**ecnB Entericidin B, Escherichia coli**

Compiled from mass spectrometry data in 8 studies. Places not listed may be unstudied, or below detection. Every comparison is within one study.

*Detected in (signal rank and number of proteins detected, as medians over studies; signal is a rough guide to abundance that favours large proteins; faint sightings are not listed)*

  cultured cells (Escherichia coli with Piromyces finnis): no. 400 of 1600 (1 study)
  biofilm: no. 860 of 2400 (1 study)

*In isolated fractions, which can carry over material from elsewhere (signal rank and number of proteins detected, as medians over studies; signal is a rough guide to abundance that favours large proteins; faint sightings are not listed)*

  cultured cells, insoluble fraction: no. 94 of 2000 (2 studies, 62 to 120)
  cultured cells, soluble fraction: no. 390 of 2100 (1 study)

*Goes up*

  tsp deletion vs wild type, in Escherichia coli K-12 MG1655 cells in late stationary phase LB culture: 1.6× (n=3)

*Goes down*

  dnaKJ deletion vs wild type, in Escherichia coli MG1655 cells grown in LB: 2.2× (n=2)
  dnaKJ and lon deletion vs wild type, in Escherichia coli MG1655 cells grown in LB: 4.9× (n=2)
  90 min outgrowth vs stationary phase (0 min), in Escherichia coli K-12 cells growing in LB: 1.6× (n=2)
  evolved K4Me2 vs K4e parental strain, during mevalonate production, in engineered formatotrophic Escherichia coli K4 strains carrying the mevalonate pathway plasmid: 2.2× (n=4)
  evolved K4Me2 vs K4e parental strain, in engineered formatotrophic Escherichia coli K4 strains: 1.8× (n=3)
  stationary phase (22 h) vs exponential phase (3 h), in Escherichia coli BLR(DE3) cells grown in Luria Bertani broth: 11× (n=5)

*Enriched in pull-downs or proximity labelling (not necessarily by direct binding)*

  Resc4 pull-down vs column without bait, in soluble lysate of Escherichia coli on Ni-NTA columns: 6.3× (n=2)